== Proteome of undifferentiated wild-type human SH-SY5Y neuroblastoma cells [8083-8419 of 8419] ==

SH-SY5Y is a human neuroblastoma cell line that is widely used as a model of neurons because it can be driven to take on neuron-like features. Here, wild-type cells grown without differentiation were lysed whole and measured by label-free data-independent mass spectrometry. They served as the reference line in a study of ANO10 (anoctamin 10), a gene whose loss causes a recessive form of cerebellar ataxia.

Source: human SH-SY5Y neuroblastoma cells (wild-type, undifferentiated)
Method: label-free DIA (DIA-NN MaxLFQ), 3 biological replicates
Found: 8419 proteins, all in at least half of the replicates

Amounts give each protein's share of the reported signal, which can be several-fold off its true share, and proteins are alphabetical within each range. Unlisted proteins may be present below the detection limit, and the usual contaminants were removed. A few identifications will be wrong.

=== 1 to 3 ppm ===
ADAT2
ADPRM
AEBP2
AGMAT
AIF1L
AIG1
ALDH1A3
ALPK1
AMOT
ANKRD13B
ANKRD16
AP5B1
ARF1
ARG1
ARHGAP6
ARHGEF16
ASIC1
ASPHD2
ASXL1
ATCAY
ATG10
ATP1A3
ATRNL1
B3GALNT1
B3GNT9
BCDIN3D
BRCA2
BRF2
BTBD7
BTN3A3
C1orf50
CACNG4
CAVIN2
CCDC138
CCDC28A
CCNQ
CDK20
CDKN2A
CEP63
CERS4
CHCHD4
CHCHD5
CHP1
CHRM3
CIBAR1
CINP
CLK4
CNOT8
COQ3
CRAMP1
CREB5
CSRNP2
CTC1
CYP2J2
DCLRE1B
DENND10
DEPDC1B
DHRS3
DLG4
DNAAF9
DNAJC18
DNASE1L2
DOCK2
DPF1
EDNRA
EFCAB7
ELK3
ENOX1
FAM118A
FAM53C
FAM89B
FBXO2
FBXW4
FICD
FKBPL
FLRT3
FOXO1
FRRS1
FRY
GAREM1
GLMP
GPC6
GREB1
GRK3
GYG2
HRH1
HS6ST1
HYI
IFIH1
IFIT2
IFNAR1
IFT46
IGSF1
ILRUN
IP6K2
IRF7
ITGB3BP
ITGB4
KCTD1
KCTD6
KIAA0232
KIAA1586
KLHDC8B
KLHL5
KMT2E
LCOR
LOC122526780
LRP5
LRRN1
MAGEC2
MAGEE1
MAPK10
MARVELD1
MAT1A
MBD4
MBD6
MDM4
MED29
METTL6
MIEF2
MINDY2
MLLT6
MMP11
MMP16
MMP2
MTHFD2L
MTMR7
MYPN
NEK2
NICN1
NPHP4
NPRL2
NR0B1
NXPE3
ORAI2
OSBP2
OTUB2
OTUD1
PCDH10
PCGF6
PCSK7
PDE7A
PDP2
PKN3
PLCXD1
POLR3GL
PPP1R15B
PROX1
PRRT4
PTPDC1
PTPRO
RAB20
RAB33A
RAB9B
RAD9A
RASSF5
RCHY1
RENBP
RHOBTB1
RNF168
RNF19A
RNF6
ROBO3
RPS6KA6
RRAD
RTL6
RUBCN
RWDD2A
SESN1
SESN3
SETD5
SGSM3
SH2B2
SIRPA
SLC25A23
SLC25A28
SLC27A2
SMAD9
SMIM12
SOCS2
SOX6
SP4
SPIN3
SPIRE2
SPRY1
SPRY2
SRRD
ST3GAL6
STARD4
STIL
STK35
STK40
SYP
TAF1A
TAFAZZIN
TATDN2
TBX3
TENT4A
TIAM2
TLX2
TMEM128
TMEM143
TMEM186
TPGS2
TRAF1
TRIAP1
TSHZ1
TTBK1
UBOX5
UGT8
ULBP2
ULK2
UNKL
USP12
USP31
VSIG10
WWC1
ZBTB14
ZBTB25
ZBTB34
ZC3H10
ZDHHC8
ZFTA
ZFX
ZNF12
ZNF121
ZNF124
ZNF131
ZNF14
ZNF184
ZNF260
ZNF32
ZNF397
ZNF445
ZNF503
ZNF526
ZNF557
ZNF564
ZNF608
ZNF639
ZNF653
ZNF667
ZNF805
ZNF808
ZNF84
ZNF845
ZNG1B
ZSCAN29

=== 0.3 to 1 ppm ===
ADAMTS4
ADAP1
AFF1
AGO4
ANKRD39
ARID3A
BCL2L11
BEND7
CBX6
CCDC117
CEP85L
CILP2
CLIP3
CLVS2
COX10
CP
DEDD
DENND3
DIPK1B
DNMT3B
DOP1A
DVL1
EEIG1
ENC1
F11R
FAM241A
FGFR1
FRS2
FZR1
GPRASP3
GPX3
GTF2IRD2B
H2BC12L
IRF6
LIAS
LMLN
LRIG1
MAP3K12
MAP3K5
MGST1
MLH3
MPPE1
MSANTD3
MYO10
NR1H2
OLFM2
P3H2
PCDHB10
PCDHB7
PGAM2
PLEKHA4
PNMA1
PODXL2
PPTC7
PRDM8
RARB
REV1
RNASEL
SERGEF
SERPINB5
SFR1
SH3TC1
SLC19A2
SLC25A42
SLC25A51
SLC35E2B
SLC45A1
SPIN4
SSBP3
TCAIM
TCEAL3
TIMM9
TMEM100
TMEM260
TNFRSF19
ULK4
VPS37D
WWP1
ZBTB48
ZNF134
ZNF264
ZNF45
ZNF485
ZNF595
ZNF689
ZNF709

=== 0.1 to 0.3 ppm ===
BFAR
RFXANK
SLC35D1